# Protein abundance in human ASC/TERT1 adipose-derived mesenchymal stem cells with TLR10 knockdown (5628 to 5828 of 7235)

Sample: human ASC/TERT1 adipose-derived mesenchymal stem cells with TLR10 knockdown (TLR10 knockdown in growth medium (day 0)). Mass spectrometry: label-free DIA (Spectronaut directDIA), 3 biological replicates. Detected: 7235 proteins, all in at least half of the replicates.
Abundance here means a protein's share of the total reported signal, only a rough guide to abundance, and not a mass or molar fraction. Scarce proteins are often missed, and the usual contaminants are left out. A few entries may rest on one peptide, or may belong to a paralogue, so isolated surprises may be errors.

| Gene | Name | Amount (ppm) | Seen in |
| --- | --- | --- | --- |
| IFT22 | Intraflagellar transport protein 22 homolog | 6.1 | 3/3 |
| TTC21B | Tetratricopeptide repeat protein 21B | 6.1 | 3/3 |
| MORC3 | MORC family CW-type zinc finger protein 3 | 6.1 | 3/3 |
| BCR | Breakpoint cluster region protein | 6.1 | 3/3 |
| UBAP1 | Ubiquitin-associated protein 1 | 6.1 | 3/3 |
| CMPK2 | UMP-CMP kinase 2, mitochondrial | 6.1 | 3/3 |
| TRIM13 | E3 ubiquitin-protein ligase TRIM13 | 6.1 | 3/3 |
| TCF3 | Transcription factor E2-alpha | 6.1 | 3/3 |
| PARS2 | Probable proline--tRNA ligase, mitochondrial | 6.1 | 3/3 |
| POLE4 | DNA polymerase epsilon subunit 4 | 6.1 | 3/3 |
| ARHGAP23 | Rho GTPase-activating protein 23 | 6.1 | 3/3 |
| MIEF1 | Mitochondrial dynamics protein MIEF1 | 6.1 | 3/3 |
| SMDT1 | Essential MCU regulator, mitochondrial | 6.1 | 3/3 |
| CHKB | Choline/ethanolamine kinase | 6.1 | 3/3 |
| ANAPC16 | Anaphase-promoting complex subunit 16 | 6.1 | 3/3 |
| PDE5A | cGMP-specific 3',5'-cyclic phosphodiesterase | 6.1 | 3/3 |
| TAX1BP1 | Tax1-binding protein 1 | 6.1 | 3/3 |
| C2orf69 | Mitochondrial protein C2orf69 | 6.1 | 3/3 |
| CRIP2 | Cysteine-rich protein 2 | 6.1 | 3/3 |
| WDR55 | WD repeat-containing protein 55 | 6.1 | 3/3 |
| RPL22L1 | Ribosomal protein eL22-like | 6.1 | 3/3 |
| TAF9 | Transcription initiation factor TFIID subunit 9 | 6.1 | 3/3 |
| CCZ1B/CCZ1 | Vacuolar fusion protein CCZ1 homolog B | 6.1 | 3/3 |
| TSLP | Thymic stromal lymphopoietin | 6.1 | 3/3 |
| NFIA | Nuclear factor 1 A-type | 6.1 | 3/3 |
| EPM2AIP1 | EPM2A-interacting protein 1 | 6.1 | 3/3 |
| CAMSAP1 | Calmodulin-regulated spectrin-associated protein 1 | 6.1 | 3/3 |
| MAT1A | S-adenosylmethionine synthase isoform type-1 | 6.1 | 3/3 |
| ZNF512B | Zinc finger protein 512B | 6 | 3/3 |
| RAB31 | Ras-related protein Rab-31 | 6 | 3/3 |
| ARFRP1 | ADP-ribosylation factor-related protein 1 | 6 | 3/3 |
| FEM1B | Protein fem-1 homolog B | 6 | 3/3 |
| PATL1 | Protein PAT1 homolog 1 | 6 | 3/3 |
| R3HCC1 | R3H and coiled-coil domain-containing protein 1 | 6 | 3/3 |
| AFF4 | AF4/FMR2 family member 4 | 6 | 3/3 |
| TMEM192 | Transmembrane protein 192 | 6 | 3/3 |
| ETV6 | Transcription factor ETV6 | 6 | 3/3 |
| EVI5L | EVI5-like protein | 6 | 3/3 |
| TPPP3 | Tubulin polymerization-promoting protein family member 3 | 6 | 3/3 |
| DGAT1 | Diacylglycerol O-acyltransferase 1 | 6 | 2/3 |
| PARD3 | Partitioning defective 3 homolog | 6 | 3/3 |
| ATP13A3 | Polyamine-transporting ATPase 13A3 | 6 | 3/3 |
| ETV3L | ETS translocation variant 3-like protein | 6 | 2/3 |
| PIGU | GPI-anchor transamidase component PIGU | 6 | 3/3 |
| MTMR10 | Myotubularin-related protein 10 | 6 | 3/3 |
| KCTD10 | BTB/POZ domain-containing adapter for CUL3-mediated RhoA degradation protein 3 | 6 | 3/3 |
| GCC1 | GRIP and coiled-coil domain-containing protein 1 | 6 | 3/3 |
| CCDC80 | Coiled-coil domain-containing protein 80 | 6 | 3/3 |
| GAB1 | GRB2-associated-binding protein 1 | 6 | 3/3 |
| GLT8D2 | Glycosyltransferase 8 domain-containing protein 2 | 6 | 3/3 |
| KAT14 | Cysteine-rich protein 2-binding protein | 6 | 3/3 |
| SLC1A3 | Excitatory amino acid transporter 1 | 6 | 3/3 |
| CDK12 | Cyclin-dependent kinase 12 | 6 | 3/3 |
| HIRIP3 | HIRA-interacting protein 3 | 6 | 3/3 |
| HMG20A | High mobility group protein 20A | 6 | 3/3 |
| TUBGCP6 | Gamma-tubulin complex component 6 | 6 | 3/3 |
| C14orf119 | Uncharacterized protein C14orf119 | 6 | 3/3 |
| IFT81 | Intraflagellar transport protein 81 homolog | 6 | 3/3 |
| AP3M2 | AP-3 complex subunit mu-2 | 6 | 3/3 |
| ZZEF1 | Zinc finger ZZ-type and EF-hand domain-containing protein 1 | 6 | 3/3 |
| NEFL | Neurofilament light polypeptide | 6 | 2/3 |
| RNF26 | E3 ubiquitin-protein ligase RNF26 | 6 | 2/3 |
| CHD8 | Chromodomain-helicase-DNA-binding protein 8 | 6 | 3/3 |
| POMK | Protein O-mannose kinase | 5.9 | 3/3 |
| NSUN5 | 28S rRNA (cytosine-C(5))-methyltransferase | 5.9 | 3/3 |
| PM20D2 | Xaa-Arg dipeptidase | 5.9 | 3/3 |
| NFYC | Nuclear transcription factor Y subunit gamma | 5.9 | 3/3 |
| RPL26L1 | Ribosomal protein uL24-like | 5.9 | 3/3 |
| RAD51AP2 | RAD51-associated protein 2 | 5.9 | 2/3 |
| GDAP1 | Ganglioside-induced differentiation-associated protein 1 | 5.9 | 3/3 |
| KAT8 | Histone acetyltransferase KAT8 | 5.9 | 3/3 |
| AVL9 | Late secretory pathway protein AVL9 homolog | 5.9 | 3/3 |
| RFFL | E3 ubiquitin-protein ligase rififylin | 5.9 | 3/3 |
| FEZ2 | Fasciculation and elongation protein zeta-2 | 5.9 | 3/3 |
| SIRPA | Tyrosine-protein phosphatase non-receptor type substrate 1 | 5.9 | 3/3 |
| IFT122 | Intraflagellar transport protein 122 homolog | 5.9 | 3/3 |
| ZFYVE9 | Zinc finger FYVE domain-containing protein 9 | 5.9 | 3/3 |
| TMEM201 | Transmembrane protein 201 | 5.9 | 2/3 |
| MED24 | Mediator of RNA polymerase II transcription subunit 24 | 5.9 | 3/3 |
| BRD2 | Bromodomain-containing protein 2 | 5.9 | 3/3 |
| RB1CC1 | RB1-inducible coiled-coil protein 1 | 5.9 | 3/3 |
| CORO1A | Coronin-1A | 5.9 | 3/3 |
| HTRA1 | Serine protease HTRA1 | 5.9 | 3/3 |
| CD99L2 | CD99 antigen-like protein 2 | 5.9 | 3/3 |
| TRDMT1 | tRNA (cytosine(38)-C(5))-methyltransferase | 5.9 | 3/3 |
| FARP2 | FERM, ARHGEF and pleckstrin domain-containing protein 2 | 5.9 | 3/3 |
| MAU2 | MAU2 chromatid cohesion factor homolog | 5.9 | 3/3 |
| PPHLN1 | Periphilin-1 | 5.9 | 3/3 |
| POLR2K | DNA-directed RNA polymerases I, II, and III subunit RPABC4 | 5.9 | 3/3 |
| NOM1 | Nucleolar MIF4G domain-containing protein 1 | 5.9 | 3/3 |
| ARHGEF11 | Rho guanine nucleotide exchange factor 11 | 5.9 | 3/3 |
| MAP7D3 | MAP7 domain-containing protein 3 | 5.9 | 3/3 |
| ILRUN | Protein ILRUN | 5.8 | 3/3 |
| MPDZ | Multiple PDZ domain protein | 5.8 | 3/3 |
| IFT74 | Intraflagellar transport protein 74 homolog | 5.8 | 3/3 |
| TGS1 | Trimethylguanosine synthase | 5.8 | 3/3 |
| CRLF3 | Cytokine receptor-like factor 3 | 5.8 | 3/3 |
| SPTLC2 | Serine palmitoyltransferase 2 | 5.8 | 3/3 |
| SPAG1 | Sperm-associated antigen 1 | 5.8 | 3/3 |
| TBPL1 | TATA box-binding protein-like 1 | 5.8 | 3/3 |
| MICU3 | Calcium uptake protein 3, mitochondrial | 5.8 | 3/3 |
| KEAP1 | Kelch-like ECH-associated protein 1 | 5.8 | 3/3 |
| EXTL3 | Exostosin-like 3 | 5.8 | 3/3 |
| RNF34 | E3 ubiquitin-protein ligase RNF34 | 5.8 | 3/3 |
| FAT4 | Protocadherin Fat 4 | 5.8 | 3/3 |
| PCYOX1L | Prenylcysteine oxidase 1-like | 5.8 | 3/3 |
| PSMB10 | Proteasome subunit beta type-10 | 5.8 | 3/3 |
| SESN2 | Sestrin-2 | 5.8 | 3/3 |
| COMMD6 | COMM domain-containing protein 6 | 5.8 | 3/3 |
| DCAF7 | DDB1- and CUL4-associated factor 7 | 5.8 | 3/3 |
| R3HDM1 | R3H domain-containing protein 1 | 5.8 | 3/3 |
| CREBBP | CREB-binding protein | 5.8 | 3/3 |
| PAXX | Protein PAXX | 5.8 | 3/3 |
| TTLL6 | Tubulin polyglutamylase TTLL6 | 5.8 | 3/3 |
| PAG1 | Phosphoprotein associated with glycosphingolipid-enriched microdomains 1 | 5.8 | 3/3 |
| SDCCAG8 | Serologically defined colon cancer antigen 8 | 5.8 | 3/3 |
| SLC33A1 | Acetyl-coenzyme A transporter 1 | 5.8 | 3/3 |
| TCP11L1 | T-complex protein 11-like protein 1 | 5.8 | 3/3 |
| RICTOR | Rapamycin-insensitive companion of mTOR | 5.8 | 3/3 |
| NSMCE4A | Non-structural maintenance of chromosomes element 4 homolog A | 5.8 | 3/3 |
| DSE | Dermatan-sulfate epimerase | 5.8 | 3/3 |
| REPS2 | RalBP1-associated Eps domain-containing protein 2 | 5.8 | 3/3 |
| NCOR1 | Nuclear receptor corepressor 1 | 5.8 | 3/3 |
| TMEM143 | Transmembrane protein 143 | 5.8 | 3/3 |
| MKLN1 | Muskelin | 5.8 | 3/3 |
| ECT2L | Epithelial cell-transforming sequence 2 oncogene-like | 5.8 | 2/3 |
| FER | Tyrosine-protein kinase Fer | 5.8 | 3/3 |
| MLH1 | DNA mismatch repair protein Mlh1 | 5.8 | 3/3 |
| MORF4L2 | Mortality factor 4-like protein 2 | 5.8 | 3/3 |
| NDE1 | Nuclear distribution protein nudE homolog 1 | 5.7 | 3/3 |
| VPS13D | Intermembrane lipid transfer protein VPS13D | 5.7 | 3/3 |
| METTL15 | 12S rRNA N(4)-cytidine methyltransferase METTL15 | 5.7 | 3/3 |
| PMM1 | Phosphomannomutase 1 | 5.7 | 3/3 |
| MAPK1IP1L | MAPK-interacting and spindle-stabilizing protein-like | 5.7 | 3/3 |
| FASTKD5 | FAST kinase domain-containing protein 5, mitochondrial | 5.7 | 3/3 |
| DHX8 | ATP-dependent RNA helicase DHX8 | 5.7 | 3/3 |
| PRXL2C | Peroxiredoxin-like 2C | 5.7 | 3/3 |
| PDRG1 | p53 and DNA damage-regulated protein 1 | 5.7 | 3/3 |
| MTFMT | Methionyl-tRNA formyltransferase, mitochondrial | 5.7 | 3/3 |
| RNF170 | E3 ubiquitin-protein ligase RNF170 | 5.7 | 3/3 |
| RBL2 | Retinoblastoma-like protein 2 | 5.7 | 3/3 |
| ZNF460 | Zinc finger protein 460 | 5.7 | 3/3 |
| CDAN1 | Codanin-1 | 5.7 | 3/3 |
| R3HDM4 | R3H domain-containing protein 4 | 5.7 | 3/3 |
| GEMIN8 | Gem-associated protein 8 | 5.7 | 3/3 |
| CLMN | Calmin | 5.7 | 3/3 |
| MICALL2 | MICAL-like protein 2 | 5.7 | 3/3 |
| LPCAT3 | Lysophospholipid acyltransferase 5 | 5.7 | 3/3 |
| EPHA5 | Ephrin type-A receptor 5 | 5.7 | 3/3 |
| TTC13 | Tetratricopeptide repeat protein 13 | 5.7 | 3/3 |
| SCAF8 | SR-related and CTD-associated factor 8 | 5.7 | 3/3 |
| SIRT1 | NAD-dependent protein deacetylase sirtuin-1 | 5.7 | 3/3 |
| YBEY | Endoribonuclease YbeY | 5.7 | 3/3 |
| PLXNA2 | Plexin-A2 | 5.7 | 3/3 |
| OR52B6 | Olfactory receptor 52B6 | 5.6 | 2/3 |
| CHUK | Inhibitor of nuclear factor kappa-B kinase subunit alpha | 5.6 | 3/3 |
| CPEB4/CPEB2 | Cytoplasmic polyadenylation element-binding protein 4 | 5.6 | 3/3 |
| CNNM4 | Metal transporter CNNM4 | 5.6 | 3/3 |
| ATG9A | Autophagy-related protein 9A | 5.6 | 3/3 |
| KBTBD2 | Kelch repeat and BTB domain-containing protein 2 | 5.6 | 3/3 |
| MTMR12 | Myotubularin-related protein 12 | 5.6 | 3/3 |
| WDR47 | WD repeat-containing protein 47 | 5.6 | 3/3 |
| IMP4 | U3 small nucleolar ribonucleoprotein protein IMP4 | 5.6 | 2/3 |
| INTS6 | Integrator complex subunit 6 | 5.6 | 3/3 |
| TGIF1/TGIF2 | Homeobox protein TGIF1 | 5.6 | 3/3 |
| IQSEC1 | IQ motif and SEC7 domain-containing protein 1 | 5.6 | 3/3 |
| TMEM65 | Transmembrane protein 65 | 5.6 | 3/3 |
| SOS1 | Son of sevenless homolog 1 | 5.6 | 3/3 |
| FILIP1 | Filamin-A-interacting protein 1 | 5.6 | 2/3 |
| HSF1 | Heat shock factor protein 1 | 5.6 | 3/3 |
| TIMM22 | Mitochondrial import inner membrane translocase subunit Tim22 | 5.6 | 3/3 |
| TENM3 | Teneurin-3 | 5.6 | 3/3 |
| ADAMTS2 | A disintegrin and metalloproteinase with thrombospondin motifs 2 | 5.6 | 3/3 |
| PIK3CB | Phosphatidylinositol 4,5-bisphosphate 3-kinase catalytic subunit beta isoform | 5.6 | 3/3 |
| GINM1 | Glycoprotein integral membrane protein 1 | 5.6 | 3/3 |
| POLR2D | DNA-directed RNA polymerase II subunit RPB4 | 5.6 | 3/3 |
| PTPMT1 | Phosphatidylglycerophosphatase and protein-tyrosine phosphatase 1 | 5.5 | 3/3 |
| PABIR1 | PPP2R1A-PPP2R2A-interacting phosphatase regulator 1 | 5.5 | 3/3 |
| KCTD9 | BTB/POZ domain-containing protein KCTD9 | 5.5 | 3/3 |
| RGP1 | RAB6A-GEF complex partner protein 2 | 5.5 | 3/3 |
| IFNGR1 | Interferon gamma receptor 1 | 5.5 | 3/3 |
| TMPPE | Transmembrane protein with metallophosphoesterase domain | 5.5 | 3/3 |
| TYMS | Thymidylate synthase | 5.5 | 3/3 |
| RNF139 | E3 ubiquitin-protein ligase RNF139 | 5.5 | 3/3 |
| ARHGAP26 | Rho GTPase-activating protein 26 | 5.5 | 3/3 |
| PRMT9 | Protein arginine N-methyltransferase 9 | 5.5 | 3/3 |
| PHKA1 | Phosphorylase b kinase regulatory subunit alpha, skeletal muscle isoform | 5.5 | 3/3 |
| LMO4 | LIM domain transcription factor LMO4 | 5.5 | 3/3 |
| NFATC1 | Nuclear factor of activated T-cells, cytoplasmic 1 | 5.5 | 3/3 |
| NME4 | Nucleoside diphosphate kinase, mitochondrial | 5.5 | 3/3 |
| AHR | Aryl hydrocarbon receptor | 5.5 | 2/3 |
| FAM177A1 | Protein FAM177A1 | 5.5 | 3/3 |
| SLU7 | Pre-mRNA-splicing factor SLU7 | 5.5 | 3/3 |
| WWC3 | Protein WWC3 | 5.5 | 3/3 |
| APBB1IP | Amyloid beta A4 precursor protein-binding family B member 1-interacting protein | 5.5 | 3/3 |
| NFYA | Nuclear transcription factor Y subunit alpha | 5.5 | 3/3 |
| AKT3 | RAC-gamma serine/threonine-protein kinase | 5.5 | 3/3 |
| BSCL2 | Seipin | 5.5 | 3/3 |
| TRAF3 | TNF receptor-associated factor 3 | 5.5 | 3/3 |
| UBR3 | E3 ubiquitin-protein ligase UBR3 | 5.5 | 3/3 |
| TSC1 | Hamartin | 5.5 | 3/3 |